CCDC69 (Coiled-coil domain-containing protein 69) in Homo sapiens

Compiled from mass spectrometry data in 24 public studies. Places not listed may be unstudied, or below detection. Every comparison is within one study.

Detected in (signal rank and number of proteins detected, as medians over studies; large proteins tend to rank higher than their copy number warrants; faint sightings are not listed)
  exocrine pancreas parenchyma [no. 2100 of 5900 (1 study)]
  pancreatic stroma [no. 2300 of 5300 (1 study)]
  heart [no. 1700 of 2800 (1 study)]
  granulosa cells [no. 2100 of 3400 (1 study)]
  subcutaneous adipose tissue [no. 2300 of 3900 (1 study)]
  right atrium [no. 3000 of 5200 (2 studies)]
  iPSC-derived cardioids [no. 2800 of 4600 (1 study)]
  left atrium [no. 3200 of 5300 (1 study)]
  OCI-Ly1 cells [no. 3900 of 7900 (1 study)]
  pericytes (Homo sapiens with Severe acute respiratory syndrome coronavirus 2) [no. 3800 of 6500 (1 study)]
  pericytes (Homo sapiens with Human immunodeficiency virus 1 with Severe acute respiratory syndrome coronavirus 2) [no. 3900 of 6500 (1 study)]
  left ventricle [no. 3500 of 5000 (1 study)]
  SEM cells [no. 4600 of 8100 (1 study)]
  adrenal gland [no. 4100 of 6300 (1 study)]
  pericytes [no. 4200 of 6500 (1 study)]
  iPSC-derived cardiomyocytes [no. 4900 of 8600 (2 studies, 3000 to 6800)]
  MM.1S cells [no. 5200 of 8300 (1 study)]
  HepG2 cells [no. 5400 of 8400 (2 studies, 5000 to 5800)]

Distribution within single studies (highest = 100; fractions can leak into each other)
  pleura cancer cell lines 100, thyroid cancer cells 25
  MHH-CALL-2 cells 100, 697 cells 79, TALL-104 cells 66, 380 cells 62, down to DND-41 cells 14

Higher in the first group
  day 2 vs day 0 of adipogenic induction, no inhibitor [human mesenchymal stem cells during induced adipogenic differentiation]: 6.1-fold (n=3)
  10 µM TCBPS vs DMSO (8 days) [in vitro differentiated human SGBS adipocytes]: 1.6-fold (n=4)

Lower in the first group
  EBV infection (4 days) vs uninfected [primary B cells isolated from human peripheral blood and cultured]: 1.8-fold (n=3)
  EBV infection (7 days) vs uninfected [primary B cells isolated from human peripheral blood and cultured]: 1.5-fold (n=3)
  day 60 vs day 5 of maturation, cTnC D65A mutant [human iPSC-derived cardiomyocytes]: 4.2-fold (n=3)

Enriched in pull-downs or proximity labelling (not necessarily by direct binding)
  MSLN immunoprecipitation in wild-type vs MSLN knockout cells [anti-mesothelin immunoprecipitates from human NOMO-1 acute myeloid leukemia cells]: 2.6-fold (n=5)

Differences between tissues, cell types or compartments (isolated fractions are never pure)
  FOXJ1-positive vs FOXJ1-negative epithelium [laser-microdissected epithelial cells from human fallopian tube lesions and high-grade serous carcinoma]: 1.5-fold higher (n=25)

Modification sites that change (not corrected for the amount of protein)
  T287 phosphorylation (A6NI79): additional 10% serum (10 min) vs untreated [human SU-DHL-4 cells]: 6.8-fold higher (n=4)